# Probable Ufm1-specific protease (At3g48380), Arabidopsis thaliana

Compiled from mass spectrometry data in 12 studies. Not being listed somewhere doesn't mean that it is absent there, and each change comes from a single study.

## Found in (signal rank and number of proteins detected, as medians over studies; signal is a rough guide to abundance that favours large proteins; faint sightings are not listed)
• seed [#2300 of 7800 (1 study)]
• seedling [#2800 of 5400 (2 studies, 1700 to 3900)]
• root [#3300 of 6600 (5 studies, 1400 to 5500)]
• whole plant [#3800 of 7600 (2 studies, 3200 to 4400)]
• cell suspension culture [#3200 of 4800 (1 study)]

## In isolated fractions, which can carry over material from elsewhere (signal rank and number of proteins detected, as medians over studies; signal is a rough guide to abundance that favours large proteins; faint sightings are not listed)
• seed, polysomes [#1200 of 5300 (1 study)]
• seed, monosomes [#1900 of 6300 (1 study)]

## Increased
• shoots of 14-day-old Arabidopsis thaliana seedlings grown on MS Gelzan plates | proUBQ10::sfGFP-MfnG (OMY-producing) vs wild type | 2.4-fold (n=3)

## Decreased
• Arabidopsis thaliana Col-0 plants | carbon starvation vs control with carbon | 1.9-fold (n=4)
• Arabidopsis thaliana plants | nitrogen starvation vs control with nitrogen, in atg7 knockout | 3.9-fold (n=4)